Title: SIS1 – Type II HSP40 co-chaperone in Candida albicans

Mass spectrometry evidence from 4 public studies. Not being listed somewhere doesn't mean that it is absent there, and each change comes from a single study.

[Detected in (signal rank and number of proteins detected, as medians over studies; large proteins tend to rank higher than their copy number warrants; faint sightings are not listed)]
  cultured cells  no. 740 of 3600 (3 studies, 340 to 780)
  bone marrow-derived macrophages (Mus musculus with Candida albicans)  no. 1900 of 9300 (1 study)

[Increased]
  Lee medium vs YNB minimal medium [Candida albicans SC5314 cells]: 2.2× (n=4)